# Tyrosine kinase-like protein, putative (PF3D7_0623800), Plasmodium falciparum

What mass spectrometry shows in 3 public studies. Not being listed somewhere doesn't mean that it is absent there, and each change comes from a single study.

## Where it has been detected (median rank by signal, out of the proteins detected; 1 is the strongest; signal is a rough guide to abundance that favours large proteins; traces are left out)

• gametocytes: rank 1400 of 4700 (1 study)

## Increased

• Plasmodium falciparum IGP2 gametocytes in cultured human red blood cells; DPL deletion vs wild type, day 12: 1.6x (n=4)

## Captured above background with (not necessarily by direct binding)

• streptavidin pull-downs from Plasmodium falciparum 3D7 blood-stage parasites expressing 2xFKBP-PfVAP and FRB-miniTurbo; rapalog-induced miniTurbo recruitment to PfVAP vs no rapalog: 2.1x (n=3)
• streptavidin pull-downs from Plasmodium falciparum PfPhIL1-BirA-GFP blood-stage parasites vs streptavidin pull-downs from Plasmodium falciparum 3D7 blood-stage parasites; PhIL1-BirA-GFP with biotin vs wild-type 3D7 with biotin: 12x (n=2)
• streptavidin pull-downs from Plasmodium falciparum PfPhIL1-BirA-GFP blood-stage parasites, biotinylated peptide eluate vs streptavidin pull-downs from Plasmodium falciparum 3D7 blood-stage parasites, biotinylated peptide eluate; PhIL1-BirA-GFP with biotin vs wild-type 3D7 with biotin: 27x (n=2)